Lipids detected in negative ion mode in healthy human left ventricular myocardium

Left ventricular myocardium came from healthy donor hearts that could not be transplanted, collected as controls for a study of end-stage heart failure with and without diabetes. Lipids were extracted from powdered tissue and measured by reversed-phase liquid chromatography–mass spectrometry in negative ion mode, which favours acidic and ethanolamine phospholipids such as phosphatidylethanolamine, phosphatidylinositol, phosphatidylglycerol and cardiolipin.

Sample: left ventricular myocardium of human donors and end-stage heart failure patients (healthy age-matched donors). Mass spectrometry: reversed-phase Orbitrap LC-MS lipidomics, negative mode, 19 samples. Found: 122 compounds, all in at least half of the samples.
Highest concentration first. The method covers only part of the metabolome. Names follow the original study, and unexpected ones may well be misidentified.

  PE 18:0_20:4
  PE 16:0_20:4
  PE 18:1_20:4
  PE 18:0_22:6
  PE 18:0_20:3
  LPE 20:4
  PE O-18:1_20:5
  PE 18:1_18:1
  PE O-18:1_18:2
  PE O-16:1_20:4
  PE O-18:0_22:6
  PE 18:1_22:6
  PE 18:1_18:2
  PE O-18:2_20:4
  PE 20:1_20:4
  PE 18:0_20:1
  PI 18:0_20:4
  PE O-18:1_22:5
  PE 16:0_16:0
  PE 16:0_22:6
  CL 18:2_18:2_18:2_18:2
  PE 16:0_18:2
  PE 20:0_20:4
  PG 16:0_18:1
  PE 20:4_21:0
  PE 18:0_20:5
  PE 17:0_20:4
  PE 16:0_18:1
  PE O-18:1_18:1
  LPE 22:6
  PE 19:0_18:2
  LPE 18:0
  PE 18:0_22:5
  PE 18:0_18:1
  PE O-16:0_20:4
  PG 18:1_18:2
  PE 18:2_20:4
  LPE 22:5
  PE 17:0_18:1
  PE 16:0_20:5
  PG 18:1_18:1
  PE 18:2_23:1
  PE 20:4_21:1
  PE 17:0_18:2
  PE O-18:0_20:4
  PE 18:2_21:0
  PE O-16:1_22:6
  PE 18:1_22:5
  LPE 18:2
  PE 36:0
  PE O-20:1_20:4
  CL 20:5_18:2_18:2_18:2
  PE 18:2_22:6
  LPE 20:5
  PE O-18:0_18:2
  PE 20:0_20:3
  PE O-18:2_22:6
  PE O-20:1_16:0
  PE 18:0_22:4
  PI 18:1_18:1
  PI 18:1_20:4
  PG 18:2_18:2
  PG 18:1_22:6
  PG 16:0_18:2
  CL 18:2_18:1_18:2_18:2
  CL 18:2_16:1_18:2_18:2
  LPE 18:1
  PG 18:1_20:4
  LPE 22:4
  LPE 16:0
  PG 18:2_20:4
  PG 18:2_22:6
  PG 18:0_18:1
  LPE 20:3
  PI 18:0_16:1
  PG 20:0_20:4
  PG 16:1_18:1
  PI 18:1_18:2
  PI 16:0_20:4
  PG 18:0_20:4
  CL 18:2_18:1_18:2_18:1
  PI 18:0_22:6
  PI 18:0_20:3
  CL 20:5_18:2_18:1_18:2
  PG 16:0_20:4
  PI 18:0_18:1
  PI 18:0_22:5
  PI 16:0_18:2
  PG 18:1_14:0
  PG 16:1_18:2
  PG 17:0_18:1
  PG 20:4_22:6
  PG 17:1_18:2
  PG 16:0_16:0
  PI 17:0_20:4
  PG 18:0_22:6
  PG 20:0_22:6
  PG 16:0_22:6
  LPE O-16:1
  PI 18:0_16:0
  LPE O-16:0
  PI 18:0_22:4
  LPE O-18:2
  PI 18:1_22:5
  LPE 20:2
  LPE O-18:0
  PG 18:3_22:6
  LPE 18:3
  PG 16:0_14:0
  LPE 20:1
  PI 17:0_18:2
  PI 18:1_18:3
  PI 18:0_18:3
  PI 16:0_16:0
  PI 18:1_14:1
  PI 18:0_20:2
  PI 19:0_20:4
  LPE O-18:1
  PI 16:0_22:6
  LPE 14:0
  LPE 22:3
  PI 20:0_20:4

Phosphatidylethanolamines carrying arachidonate, especially stearoyl-arachidonoyl PE, dominate, together with several ether-linked (plasmalogen-type) PE species that are typical of heart membranes. Tetralinoleoyl cardiolipin, the signature lipid of the inner mitochondrial membrane in heart muscle, is the most prominent cardiolipin. Ionization efficiency differs between classes, so rankings are best compared within a class.